**Gallus gallus TIE1 Receptor protein-tyrosine kinase [F1NGV4]**

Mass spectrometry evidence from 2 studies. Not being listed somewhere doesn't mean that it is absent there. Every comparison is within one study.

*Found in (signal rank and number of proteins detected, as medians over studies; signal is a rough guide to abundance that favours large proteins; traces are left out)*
- chondrogenic micromass culture	no. 820 of 5900 (1 study)

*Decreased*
- day 15 vs day 1 of chondrogenic culture [chondrogenic micromass cultures from chicken embryonic limb bud chondroprogenitor cells]: 7x (n=3)
- day 6 vs day 1 of chondrogenic culture [chondrogenic micromass cultures from chicken embryonic limb bud chondroprogenitor cells]: 7.2x (n=3)

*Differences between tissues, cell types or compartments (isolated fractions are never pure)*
- migrasomes (collagen) vs cell body [Gallus gallus embryo cells]: 2.4x higher (n=3)
- migrasomes (trypsin) vs cell body [Gallus gallus embryo cells]: 2.1x higher (n=2)